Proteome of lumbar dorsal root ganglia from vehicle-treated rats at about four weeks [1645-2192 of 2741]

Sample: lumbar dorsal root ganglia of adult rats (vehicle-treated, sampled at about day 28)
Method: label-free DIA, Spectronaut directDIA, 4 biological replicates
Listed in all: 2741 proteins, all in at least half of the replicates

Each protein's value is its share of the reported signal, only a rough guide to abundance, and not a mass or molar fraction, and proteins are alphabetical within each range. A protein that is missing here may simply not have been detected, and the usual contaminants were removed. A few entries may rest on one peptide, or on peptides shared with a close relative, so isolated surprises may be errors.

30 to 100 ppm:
A0A0G2K7G7 (Septin-8); AABR07026291.1 (Ac1288); Aacs (Acetoacetyl-CoA synthetase); Abcd3 (ATP-binding cassette sub-family D member 3); Abcf1 (ATP-binding cassette sub-family F member 1); Abi3bp (ABI family member 3-binding protein); Ablim1 (Actin-binding LIM protein 1); Abr (Active breakpoint cluster region-related protein); Acaca (Acetyl-CoA carboxylase 1); Acad9 (Complex I assembly factor ACAD9, mitochondrial); Acbd3 (Acyl-Coenzyme A binding domain containing 3); Aco1 (Cytoplasmic aconitate hydratase); Acot13 (Acyl-CoA thioesterase 13); Acsf3 (Acyl-CoA synthetase family member 3).
Acsl1 (Long-chain-fatty-acid--CoA ligase 1); Acsl3 (Fatty acid CoA ligase Acsl3); Actr10 (ARP10 actin-related protein 10 homolog (S. cerevisiae)); Adam23 (ADAM metallopeptidase domain 23); Adipoq (Adiponectin, C1Q and collagen domain-containing); Adprh (ADP-ribosylhydrolase ARH1); Adsl (Adenylosuccinate lyase); Agap3 (ArfGAP with GTPase domain, ankyrin repeat and PH domain 3); Agps (Alkylglycerone-phosphate synthase); Agrn (Agrin); Ahcyl1 (S-adenosylhomocysteine hydrolase-like protein 1); Ak2 (Adenylate kinase 2, mitochondrial); Ak5 (Adenylate kinase 5); Aldh1a3 (Retinaldehyde dehydrogenase 3).
Aldh5a1 (Succinate-semialdehyde dehydrogenase, mitochondrial); Alkbh3 (Alpha-ketoglutarate-dependent dioxygenase alkB homolog 3); Alpl (Alkaline phosphatase, tissue-nonspecific isozyme); Ankmy2 (Ankyrin repeat and MYND domain-containing 2); Anp32e (Acidic leucine-rich nuclear phosphoprotein 32 family member E); Ap1s1 (AP complex subunit sigma); Ap3b2 (AP-3 complex subunit beta); Ap3m1 (AP-3 complex subunit mu-1); Apmap (Adipocyte plasma membrane-associated protein); App (Amyloid-beta precursor protein); Appl1 (Adaptor protein, phosphotyrosine-interacting with PH domain and leucine zipper 1); Arf6 (ADP-ribosylation factor 6); Arhgap1 (Rho GTPase-activating protein 1); Arhgdib (Rho GDP dissociation inhibitor beta).
Arhgef7 (Rho guanine nucleotide exchange factor 7); Arl1 (ADP-ribosylation factor-like protein 1); Arl2 (ADP-ribosylation factor-like protein 2); Armc10 (Armadillo repeat-containing protein 10); Arpc1a (Actin-related protein 2/3 complex subunit 1A); Art3 (NAD(P)(+)--arginine ADP-ribosyltransferase); Asl (Argininosuccinate lyase); Atl3 (Atlastin-3); Atox1 (Copper transport protein ATOX1); Atp13a1 (Cation-transporting ATPase); Atp6v0a1 (V-type proton ATPase 116 kDa subunit a 1); Atp6v1c1 (V-type proton ATPase subunit C 1); Atp6v1d (ATPase H+-transporting V1 subunit D); Atxn10 (Ataxin-10).
Atxn2 (Ataxin 2); Atxn2l (Ataxin 2-like); Azgp1 (Zinc-alpha-2-glycoprotein); Bag5 (BAG family molecular chaperone regulator 5); Bckdha (2-oxoisovalerate dehydrogenase subunit alpha, mitochondrial); Bckdhb (2-oxoisovalerate dehydrogenase subunit beta, mitochondrial); Bdh1 (D-beta-hydroxybutyrate dehydrogenase, mitochondrial); Bin1 (Myc box-dependent-interacting protein 1); Birc6 (Baculoviral IAP repeat-containing 6); Bpnt1 (3'(2'),5'-bisphosphate nucleotidase 1); Bpnt2 (Golgi-resident adenosine 3',5'-bisphosphate 3'-phosphatase); Bub3 (BUB3 mitotic checkpoint protein); Bzw1 (eIF5-mimic protein 2); C8g (Complement C8 gamma chain).
Cab39 (Calcium-binding protein 39); Cad (Carbamoyl-phosphate synthetase 2, aspartate transcarbamylase, and dihydroorotase); Capn5 (Calpain-5); Card19 (Caspase recruitment domain family, member 19); Carhsp1 (Calcium-regulated heat stable protein 1); Cars (Cysteinyl-tRNA synthetase); Cav2 (Caveolin-2); Cbx1 (Chromobox 1); Ccdc47 (PAT complex subunit CCDC47); Ccdc6 (Coiled-coil domain-containing 6); Ccs (Copper chaperone for superoxide dismutase); Cdc42ep1 (Cdc42 effector protein 1); Cdh13 (Cadherin 13); Cdh19 (Cadherin 19).
Cfd (Complement factor D); Chid1 (Chitinase domain-containing protein 1); Chl1 (Cell adhesion molecule L1-like); Chmp5 (Charged multivesicular body protein 5); Clasp2 (CLIP-associating protein 2); Clec3b (C-type lectin domain family 3, member B); Clgn (Calmegin); Clpp (ATP-dependent Clp protease proteolytic subunit); Clu (Clusterin); Cluh (Clustered mitochondria protein homolog); Cmtm5 (CKLF-like MARVEL transmembrane domain-containing 5); Cntn1 (Contactin-1); Cntnap1 (Contactin-associated protein 1); Cog2 (Component of oligomeric golgi complex 2).
Copg2 (Coatomer subunit gamma); Cops5 (COP9 signalosome subunit 5); Coro2b (Coronin); Cpeb2 (Cytoplasmic polyadenylation element binding protein 2); Cpt2 (Carnitine O-palmitoyltransferase 2, mitochondrial); Crat (Carnitine O-acetyltransferase); Creld1 (Protein disulfide isomerase Creld1); Crip1 (Cysteine-rich protein 1); Csad (Cysteine sulfinic acid decarboxylase); Csk (Tyrosine-protein kinase CSK); Csnk1d (Casein kinase I isoform delta); Csnk2a1 (Casein kinase II subunit alpha); Ctnnal1 (Catenin (Cadherin associated protein), alpha-like 1 (Predicted)); Ctsc (Dipeptidyl peptidase 1).
Ctsf (Cathepsin F); Cul1 (Cul1 protein); Cul2 (Cullin 2); Cul3 (Cullin-3); Cul5 (Cullin-5); Cyb5b (Cytochrome b5 type B); Cyfip1 (Cytoplasmic FMR1-interacting protein); Czib (CXXC motif containing zinc binding protein); D2hgdh (D-2-hydroxyglutarate dehydrogenase, mitochondrial); Dbt (Dihydrolipoamide acetyltransferase component of pyruvate dehydrogenase complex); Dcaf7 (DDB1 and CUL4-associated factor 7); Ddx19a (DEAD (Asp-Glu-Ala-Asp) box polypeptide 19a); Ddx46 (Probable ATP-dependent RNA helicase DDX46); Dera (Deoxyribose-phosphate aldolase).
Dgkh (Diacylglycerol kinase); Dhx15 (DEAH (Asp-Glu-Ala-His) box polypeptide 15 (Predicted), isoform CRA_b); Diras1 (DIRAS family GTPase 1); Dlg1 (Disks large homolog 1); Dmtn (Dematin actin-binding protein); Dnaja2 (DnaJ (Hsp40) homolog, subfamily A, member 2); Dnaja4 (DnaJ (Hsp40) homolog, subfamily A, member 4); Dnajb4 (DnaJ (Hsp40) homolog, subfamily B, member 4); Dnajc10 (DnaJ homolog subfamily C member 10); Dnajc11 (DnaJ (Hsp40) homolog, subfamily C, member 11); Dnm2 (Dynamin-2); Drg2 (Developmentally-regulated GTP-binding protein 2); Ecm1 (Extracellular matrix protein 1); Efemp1 (EGF-containing fibulin-like extracellular matrix protein 1).
Efhd2 (EF-hand domain-containing protein D2); Efnb1 (Ephrin B1, isoform CRA_a); Eftud2 (Elongation factor Tu GTP-binding domain-containing 2); Eif1a (Eukaryotic translation initiation factor 1A); Eif2a (Eukaryotic translation initiation factor 2A); Eif2b2 (Translation initiation factor eIF-2B subunit beta); Eif2b4 (Translation initiation factor eIF2B subunit delta); Eif2b5 (Translation initiation factor eIF2B subunit epsilon); Eif3j (Eukaryotic translation initiation factor 3 subunit J); Eif4g2 (Eukaryotic translation initiation factor 4, gamma 2); Eif4g3 (Eukaryotic translation initiation factor 4 gamma, 3); Eif5 (Eukaryotic translation initiation factor 5); Eipr1 (EARP and GARP complex-interacting protein 1); Emc3 (ER membrane protein complex subunit 3).
Emc7 (ER membrane protein complex subunit 7); Emilin1 (Elastin microfibril interfacer 1); Enpp3 (Ectonucleotide pyrophosphatase/phosphodiesterase family member 3); Epb41 (Erythrocyte membrane protein band 4.1); Ephx1 (Epoxide hydrolase 1); Eps15 (Epidermal growth factor receptor pathway substrate 15); Eps15l1 (Epidermal growth factor receptor pathway substrate 15-like 1); Erap1 (Endoplasmic reticulum aminopeptidase 1); Ergic1 (Endoplasmic reticulum-golgi intermediate compartment 1); Erlec1 (Endoplasmic reticulum lectin 1); Exoc1 (Exocyst complex component 1); Exoc4 (Exocyst complex component 4); Exoc8 (Exocyst complex component 8); Ezr (Ezrin).
F1M4I1 (Uncharacterized protein); F9 (Coagulation factor IX); Fads2 (Acyl-CoA 6-desaturase); Faf2 (FAS-associated factor 2); Fam120a (Family with sequence similarity 120A); Fam98a (Protein FAM98A); Far1 (Fatty acyl-CoA reductase 1); Fbln1 (Fibulin-1); Fdft1 (Squalene synthase); Fech (Ferrochelatase); Fermt3 (Fermitin family member 3); Fgl2 (Fibrinogen-like 2); Fkbp9 (Peptidyl-prolyl cis-trans isomerase FKBP9); Fn3krp (Fructosamine-3-kinase-related protein).
Fntb (Protein farnesyltransferase subunit beta); Fsd1 (Fibronectin type 3 and SPRY domain-containing protein); Fsd1l (Fibronectin type III and SPRY domain-containing 1-like); Fstl1 (Follistatin-related protein 1); Ftl1/Ripor2 (Ferritin light chain 1); Fubp3 (Far upstream element-binding protein 3); Fuca1 (Tissue alpha-L-fucosidase); Fundc2 (FUN14 domain-containing 2); Fyn (Tyrosine-protein kinase Fyn); Gaa (Lysosomal alpha-glucosidase); Gabarapl2 (Gamma-aminobutyric acid receptor-associated protein-like 2); Gabbr1 (Gamma-aminobutyric acid type B receptor subunit 1); Galk1 (Galactokinase 1); Gapvd1 (GTPase-activating protein and VPS9 domains 1).
Gar1 (H/ACA ribonucleoprotein complex subunit 1); Gba (Glucosylceramidase); Gbe1 (Glucan (1,4-alpha-), branching enzyme 1); Gca (Grancalcin); Gfap (Glial fibrillary acidic protein); Gfm1 (Elongation factor G, mitochondrial); Ggt7 (Glutathione hydrolase 7); Gjb1 (Gap junction beta-1 protein); Glipr2 (GLI pathogenesis-related 2); Gmps (GMP synthase [glutamine-hydrolyzing]); Gna13 (Guanine nucleotide-binding protein subunit alpha-13); Gosr2 (Golgi SNAP receptor complex member 2); Gphn (Gephyrin); Gpx7 (Glutathione peroxidase).
Grsf1 (G-rich RNA sequence-binding factor 1); Gsdmd (Gasdermin D); Gsk3b (Glycogen synthase kinase-3 beta); Gspt1 (Eukaryotic peptide chain release factor GTP-binding subunit ERF3B-like); Gss (Glutathione synthetase); Gsta6 (Glutathione S-transferase A6); Gstz1 (Maleylacetoacetate isomerase); Gulp1 (PTB domain-containing engulfment adapter protein 1); Gys1 (Glycogen [starch] synthase, muscle); H1fx (H1 histone family, member X); Habp4 (Intracellular hyaluronan-binding protein 4); Hdgf (Hepatoma-derived growth factor); Hdgfl3 (Hepatoma-derived growth factor-related protein 3); Hid1 (HID1 domain-containing).
Hip1 (Huntingtin interacting protein 1, isoform CRA_a); Hmox2 (Heme oxygenase 2); Hnrnpf (Heterogeneous nuclear ribonucleoprotein F); Hnrnph3 (Heterogeneous nuclear ribonucleoprotein H3 (2H9) (Predicted), isoform CRA_c); Hnrnpll (Heterogeneous nuclear ribonucleoprotein L-like); Hnrnpul1 (Heterogeneous nuclear ribonucleoprotein U-like 1); Hnrnpul2 (Heterogeneous nuclear ribonucleoprotein U-like 2); Hsdl1 (Inactive hydroxysteroid dehydrogenase-like protein 1); Huwe1 (E3 ubiquitin-protein ligase HUWE1); Iah1 (Isoamyl acetate-hydrolyzing esterase 1 homolog); Iars2 (Isoleucyl-tRNA synthetase 2, mitochondrial); Impact (Protein IMPACT); Impdh2 (Inosine-5'-monophosphate dehydrogenase 2); Inf2 (Uncharacterized protein).
Inmt (Indolethylamine N-methyltransferase); Islr (Immunoglobulin superfamily-containing leucine-rich repeat); Isoc1 (Isochorismatase domain-containing protein 1); Isyna1 (Inositol-3-phosphate synthase 1); Itga1 (Integrin alpha-1); Itpa (Inosine triphosphate pyrophosphatase); Kcna1 (Potassium voltage-gated channel subfamily A member 1); Kcnab1 (Voltage-gated potassium channel subunit beta-1); Kif2a (Kinesin-like protein KIF2A); Kng1 (Kininogen-1); Kyat3 (Kynurenine--oxoglutarate transaminase 3); Lamp2 (Lysosome-associated membrane glycoprotein 2); Lamtor1 (Ragulator complex protein LAMTOR1); Lancl2 (LanC lantibiotic synthetase component C-like 2 (Bacterial)).
Larp1 (La ribonucleoprotein domain family, member 1); Larp4b (La ribonucleoprotein domain family, member 4B); Lgals3 (Galectin-3); Lgi3 (Leucine-rich repeat LGI family, member 3); LOC100912599 (NADH dehydrogenase [ubiquinone] iron-sulfur protein 6, mitochondrial); Lpp (Lipoma-preferred partner homolog); Lrch3 (Leucine-rich repeats and calponin homology domain-containing 3); Lrrc47 (Leucine-rich repeat-containing 47); Lrrc57 (Leucine-rich repeat-containing protein 57); Lrrfip2 (Leucine-rich repeat flightless-interacting protein 2); Lrsam1 (Leucine-rich repeat and sterile alpha motif-containing 1); Lsm6 (LSM6 homolog, U6 small nuclear RNA and mRNA degradation-associated); Luc7l2 (LUC7-like 2 (S. cerevisiae)); Luc7l3 (LUC7-like 3 pre-mRNA-splicing factor).
Magt1 (Magnesium transporter protein 1); Man1a2 (alpha-1,2-Mannosidase); Manf (Mesencephalic astrocyte-derived neurotrophic factor); Map1s (Microtubule-associated protein 1S); Map2k1 (Dual specificity mitogen-activated protein kinase kinase 1); Map2k4 (Mitogen-activated protein kinase kinase 4); Map4k4 (Mitogen-activated protein kinase kinase kinase kinase 4); Mapk9 (Mitogen-activated protein kinase 9); Mat2b (Methionine adenosyltransferase 2 subunit beta); Mbnl1 (Muscleblind-like-splicing regulator 1); Mccc2 (Methylcrotonoyl-CoA carboxylase beta chain, mitochondrial); Metap2 (Methionine aminopeptidase 2); Mettl7a (Methyltransferase like 7A, isoform CRA_b); Micu3 (Calcium uptake protein 3, mitochondrial).
Mlip (Muscular LMNA-interacting protein); Mpc1 (Mitochondrial pyruvate carrier 1); Mpdu1 (Mannose-P-dolichol utilization defect 1); Mrc2 (C-type mannose receptor 2); Mrps36 (Mitochondrial ribosomal protein S36); Msi2 (Musashi RNA-binding protein 2); Msra (Mitochondrial peptide methionine sulfoxide reductase); Mta1 (Metastasis-associated protein MTA1); Mtap (S-methyl-5'-thioadenosine phosphorylase); Mtarc2 (Mitochondrial amidoxime reducing component 2); Mthfd1l (Methylenetetrahydrofolate dehydrogenase (NADP+-dependent) 1-like); Mtmr2 (Myotubularin related protein 2 (Predicted), isoform CRA_b); Mtmr6 (Phosphatidylinositol-3,5-bisphosphate 3-phosphatase MTMR6); Mtx1 (Metaxin 1).
Myadm (Myeloid-associated differentiation marker); Myg1 (MYG1 exonuclease); Myo1e (Unconventional myosin-Ie); Naa15 (N(alpha)-acetyltransferase 15, NatA auxiliary subunit); Naga (Alpha-N-acetylgalactosaminidase); Ncald (Neurocalcin-delta); Ncam2 (Neural cell adhesion molecule 2); Nceh1 (Neutral cholesterol ester hydrolase 1); Nckap1 (Nck-associated protein 1); Ndufaf2 (NADH:ubiquinone oxidoreductase complex assembly factor 2); Ndufb8 (NADH dehydrogenase [ubiquinone] 1 beta subcomplex subunit 8, mitochondrial); Necap2 (Adaptin ear-binding coat-associated protein 2); Nek9 (NIMA-related kinase 9); Nfasc (Neurofascin).
Nfs1 (Cysteine desulfurase); Nisch (Nischarin); Nit1 (Deaminated glutathione amidase); Nit2 (Omega-amidase NIT2); Nln (Neurolysin, mitochondrial); Nmral1 (NmrA-like family domain-containing protein 1); Nnt (Nicotinamide nucleotide transhydrogenase); Nop56 (NOP56 ribonucleoprotein); Nploc4 (Nuclear protein localization protein 4 homolog); Nqo1 (NAD(P)H dehydrogenase [quinone] 1); Nqo2 (Ribosyldihydronicotinamide dehydrogenase [quinone]); Nt5c2 (Cytosolic purine 5'-nucleotidase); Nt5e (5'-nucleotidase); Nudcd3 (NudC domain-containing 3).
Nudt9 (ADP-ribose pyrophosphatase, mitochondrial); Numa1 (Nuclear mitotic apparatus protein 1); Nup93 (Nuclear pore complex protein Nup93); Olfml1 (Olfactomedin-like protein 1); Oxsr1 (Oxidative stress-responsive kinase 1); Pabpn1 (Poly(A) binding protein, nuclear 1, isoform CRA_a); Pacsin3 (Protein kinase C and casein kinase substrate in neurons 3); Palmd (Palmdelphin); Pank4 (Pantothenate kinase 4); Papln (Papilin, proteoglycan-like sulfated glycoprotein); Papss1 (3'-phosphoadenosine 5'-phosphosulfate synthase 1); Parp3; Pcca (Propionyl-CoA carboxylase alpha chain, mitochondrial); Pcolce (Procollagen C-endopeptidase enhancer 1).
Pdhx (Dihydrolipoamide acetyltransferase component of pyruvate dehydrogenase complex); Pdk3 (Pdk3 protein); Pdlim4 (PDZ and LIM domain protein 4); Pdlim5 (PDZ and LIM domain protein 5); Pdxdc1 (Pdxdc1 protein); Pdxk (Pyridoxal kinase); Pfkl (ATP-dependent 6-phosphofructokinase, liver type); Pgls (6-phosphogluconolactonase); Pglyrp2 (Peptidoglycan recognition protein 2); Pgm2 (Pgm2 protein); Phf5a (PHD finger-like domain-containing protein 5A); Pigs (GPI-anchor transamidase component PIGS); Pip4k2a (Phosphatidylinositol 5-phosphate 4-kinase type-2 alpha); Pip4k2b (Phosphatidylinositol 5-phosphate 4-kinase type-2 beta).
Pip4p1 (Type 1 phosphatidylinositol 4,5-bisphosphate 4-phosphatase); Pir (Pirin); Pithd1 (PITH domain-containing 1); Pitpnb (Phosphatidylinositol transfer protein beta isoform); Plscr3 (Phospholipid scramblase 3); Plxdc2 (Plexin domain containing 2 (Predicted)); Pmpca (Mitochondrial-processing peptidase subunit alpha); Pmpcb (Mitochondrial-processing peptidase subunit beta); Pnma2 (PNMA family member 2); Pnpla6 (Patatin-like phospholipase domain-containing 6); Poglut1 (Protein O-glucosyltransferase 1); Pon1 (Serum paraoxonase/arylesterase 1); Postn (Periostin); Ppfibp1 (PPFIA-binding protein 1).
Ppid (Peptidyl-prolyl cis-trans isomerase D); Ppm1a (Protein phosphatase 1A); Ppm1f (Protein phosphatase 1F); Ppp1r12a (Protein phosphatase 1 regulatory subunit 12A); Ppp2r5e (Serine/threonine-protein phosphatase 2A 56 kDa regulatory subunit); Ppp6c (Serine/threonine-protein phosphatase 6 catalytic subunit); Prep (Prolyl endopeptidase); Prepl (Prolyl endopeptidase-like); Prkaa1 (5'-AMP-activated protein kinase catalytic subunit alpha-1); Prkaca (Protein kinase, cAMP-dependent, catalytic, alpha); Prkar1a (cAMP-dependent protein kinase type I-alpha regulatory subunit); Prkcd (Protein kinase C delta type); Prpf31 (PRP31 pre-mRNA processing factor 31 homolog (Yeast) (Predicted)); Prps2 (Ribose-phosphate pyrophosphokinase 2).
Prpsap1 (Phosphoribosyl pyrophosphate synthase-associated protein 1); Prrc2a (Protein PRRC2A); Prune1 (Exopolyphosphatase PRUNE1); Psip1 (PC4 and SFRS1-interacting protein); Psmb10 (Proteasome subunit beta type-10); Psmd5 (Proteasome (Prosome, macropain) 26S subunit, non-ATPase, 5 (Predicted), isoform CRA_a); Psmd6 (Proteasome (Prosome, macropain) 26S subunit, non-ATPase, 6); Psmd7 (Proteasome (Prosome, macropain) 26S subunit, non-ATPase, 7 (Predicted)); Psme2 (Proteasome activator complex subunit 2); Ptbp3 (Polypyrimidine tract-binding protein 3); Ptpn23 (Tyrosine-protein phosphatase non-receptor type 23); Pyroxd2 (Pyridine nucleotide-disulfide oxidoreductase domain-containing protein 2); Qki (KH domain-containing RNA-binding protein QKI); Qprt (Nicotinate-nucleotide pyrophosphorylase [carboxylating]).
Rab10 (RAB10, member RAS oncogene family); Rab21 (Ras-related protein Rab-21); Rab23 (RAB23, member RAS oncogene family); Rab2b (RAB2B, member RAS oncogene family); Rab31 (Ras-related protein Rab-31); Rab35 (Ras-related protein Rab-35); Rab3a (Ras-related protein Rab-3A); Rab4a (Ras-related protein Rab-4A); Rabep1 (Rab GTPase-binding effector protein 1); Rae1 (mRNA export factor); Rap2a (RAS related protein 2a); Rbbp4 (RB-binding protein 4, chromatin-remodeling factor); Rbm25l1 (RNA-binding motif protein 25-like 1); Rbm3 (RNA binding motif protein 3, isoform CRA_a).
Rbm39 (RNA-binding motif protein 39); Rbp1 (Retinol-binding protein 1); Rdh11 (Retinol dehydrogenase 11); Reep1 (Receptor expression-enhancing protein); Reep2 (Receptor expression-enhancing protein); Rer1 (Protein RER1); RGD1304884 (Similar to RIKEN cDNA 6430548M08); Rgs3 (Regulator of G-protein signaling 3); Ric8a (Chaperone Ric-8A); Rnpep (Aminopeptidase B); Rnps1 (RNA-binding protein with serine-rich domain 1); Ro60 (Ro60, Y RNA-binding protein); Rock2 (Rho-associated protein kinase); Rogdi (Protein rogdi homolog).
Rpl22l1 (RCG41580, isoform CRA_a); Rps27l (Small ribosomal subunit protein eS27-like); Rps6ka3 (Ribosomal protein S6 kinase); Rragc (Ras-related GTP-binding C); RT1-CE4 (RT1 class I, locus CE4); Rtkn (Rhotekin); Rundc3a (RUN domain-containing 3A); Sar1a (SAR1 gene homolog A (S. cerevisiae), isoform CRA_b); Sar1b (Small COPII coat GTPase SAR1B); Sarm1 (NAD(+) hydrolase SARM1); Scamp1 (Secretory carrier-associated membrane protein 1); Scarb2 (Lysosome membrane protein 2); Scfd1 (Sec1 family domain-containing protein 1); Scpep1 (Retinoid-inducible serine carboxypeptidase).
Scrib (Scribble planar cell polarity protein); Sdf2 (Stromal cell derived factor 2 (Predicted), isoform CRA_b); Sec23ip (RCG40648, isoform CRA_b); Sel1l (Protein sel-1 homolog 1); Septin4 (Septin-4); Serpina6 (Corticosteroid-binding globulin); Serping1 (Plasma protease C1 inhibitor); Setd3 (Actin-histidine N-methyltransferase); Setd7 (Histone-lysine N-methyltransferase SETD7); Sf1 (Splicing factor 1); Sf3a1 (Splicing factor 3a, subunit 1); Sf3a3 (Splicing factor 3a, subunit 3); Sf3b1 (Splicing factor 3b, subunit 1); Sf3b2 (Splicing factor 3b, subunit 2).
Sf3b6 (Splicing factor 3B, subunit 6); Sgpl1 (Sphingosine-1-phosphate lyase 1); Sh3glb1 (Endophilin-B1); Shmt2 (Serine hydroxymethyltransferase); Sirt5 (NAD-dependent protein deacylase sirtuin-5, mitochondrial); Slc12a9 (Solute carrier family 12 member 9); Slc25a10 (Mitochondrial dicarboxylate carrier); Slc25a13 (Electrogenic aspartate/glutamate antiporter SLC25A13, mitochondrial); Slc25a22 (Mitochondrial glutamate carrier 1); Slc27a4 (Solute carrier family 27 (Fatty acid transporter), member 4); Slirp (RCG20695, isoform CRA_b); Slk (STE20-like serine/threonine-protein kinase); Snap25 (Synaptosomal-associated protein 25); Sntb2 (Syntrophin, beta 2).
Snx6 (Sorting nexin); Sorbs3 (Sorbin and SH3 domain containing 3, isoform CRA_b); Sort1 (Sortilin); Spart (Spartin); Spcs3 (Signal peptidase complex subunit 3); Spr (Sepiapterin reductase); Sqstm1 (Sequestosome-1); Srp14 (RCG26543, isoform CRA_b); Srp68 (Signal recognition particle subunit SRP68); Srp9 (Signal recognition particle 9 kDa protein); Srpra (SRP receptor subunit alpha); Srsf10 (FUS interacting protein (Serine-arginine rich) 1); Srsf4 (Serine and arginine-rich-splicing factor 4); Ssbp1 (Single-stranded DNA-binding protein, mitochondrial).
Ssrp1 (FACT complex subunit SSRP1); Stam (Signal transducing adaptor molecule); Stambp (STAM-binding protein); Steap4 (Metalloreductase STEAP4); Stk24 (Serine/threonine-protein kinase 24); Strn (Striatin); Stxbp3 (Syntaxin binding protein 3, isoform CRA_a); Sult4a1 (Sulfotransferase 4A1); Supt16h (SPT16 homolog, facilitates chromatin-remodeling subunit); Syn2 (Synapsin-2); Syp (Synaptophysin); Tacc1 (Transforming, acidic coiled-coil-containing protein 1); Tbl2 (RCG21429, isoform CRA_b); Tcea1 (Transcription elongation factor A protein 1).
Tfrc (Transferrin receptor protein 1); Thrap3 (Thyroid hormone receptor-associated protein 3); Tjp1 (Tight junction protein ZO-1); Tjp2 (Tight junction protein 2); Tm9sf2 (Transmembrane 9 superfamily member 2); Tm9sf4 (Transmembrane 9 superfamily member 4); Tmed4 (Transmembrane emp24 protein transport domain containing 4 (Predicted), isoform CRA_b); Tmem189 (Transmembrane protein 189); Tmod3 (RCG25684, isoform CRA_a); Tnpo1 (Transportin 1); Tnpo2 (Transportin 2); Tomm22 (Mitochondrial import receptor subunit TOM22 homolog); Tomm40 (Mitochondrial import receptor subunit TOM40 homolog); Top1 (DNA topoisomerase 1).
Tpd52l2 (Tumor protein D54); Tpr (Nucleoprotein TPR); Trappc4 (Trafficking protein particle complex subunit 4); Trim36 (Tripartite motif-containing 36); Trnt1 (tRNA nucleotidyl transferase 1); Tsfm (Elongation factor Ts, mitochondrial); Tspan8 (Tetraspanin); Tsta3 (Tissue specific transplantation antigen P35B (Predicted), isoform CRA_a); Ttc37 (Tetratricopeptide repeat domain 37); Txndc12 (Thioredoxin domain-containing protein 12); Txndc5 (Thioredoxin domain-containing protein 5); Txndc9 (Thioredoxin domain-containing protein 9); U2af1 (RCG60540, isoform CRA_a); Uba2 (SUMO-activating enzyme subunit 2).
Uba5 (Ubiquitin-like modifier-activating enzyme 5); Uba6 (Similar to RIKEN cDNA 5730469D23 (Predicted)); Ubap2l (RCG62582, isoform CRA_c); Ube2i (SUMO-conjugating enzyme UBC9); Ube2j1 (Ubiquitin-conjugating enzyme E2, J1); Ubl4a (Ubiquitin-like protein 4A); Ubr4 (E3 ubiquitin-protein ligase UBR4); Uchl3 (Ubiquitin carboxyl-terminal hydrolase isozyme L3); Uck2 (Uridine-cytidine kinase 2); Ufl1 (E3 UFM1-protein ligase 1); Ugp2 (UTP--glucose-1-phosphate uridylyltransferase); Umps (Uridine monophosphate synthetase); Uqcc2 (Ubiquinol-cytochrome-c reductase complex assembly factor 2); Urod (Uroporphyrinogen decarboxylase).
Usp7 (Ubiquitin carboxyl-terminal hydrolase 7); Vamp1 (Vesicle-associated membrane protein 1); Vps25 (Vacuolar protein-sorting-associated protein 25); Vps26b (Similar to Vacuolar protein sorting 26 homolog (VPS26 protein homolog), isoform CRA_a); Vps45 (Vacuolar protein sorting-associated protein 45); Vps4b (Vacuolar protein sorting 4 homolog B); Vta1 (Similar to RIKEN cDNA 1110059P08); Vti1b (Vesicle transport through interaction with t-SNAREs homolog 1B); Washc4 (WASH complex subunit 4); Wdr77 (Methylosome protein WDR77); Wnk1 (Serine/threonine-protein kinase WNK1); Xpo1 (Exportin-1); Xpo7 (Exportin 7); Yipf3 (Protein YIPF3).
Ykt6 (Synaptobrevin homolog YKT6); Zyx (Zyxin).